== 26S proteasome non-ATPase regulatory subunit 11 (psmd11.L), Xenopus laevis [A0A1L8ESB3] ==

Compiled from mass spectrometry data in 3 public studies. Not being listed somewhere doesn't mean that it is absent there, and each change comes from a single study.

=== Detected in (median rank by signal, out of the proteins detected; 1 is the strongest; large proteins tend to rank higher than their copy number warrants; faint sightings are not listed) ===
animal cap blastomeres  rank 70 of 740 (1 study)
oocytes  rank 750 of 5100 (1 study)

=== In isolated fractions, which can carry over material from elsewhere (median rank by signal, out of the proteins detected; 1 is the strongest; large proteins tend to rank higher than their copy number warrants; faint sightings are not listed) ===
D11 blastomere, aspirated subcellular portion  rank 300 of 1200 (1 study)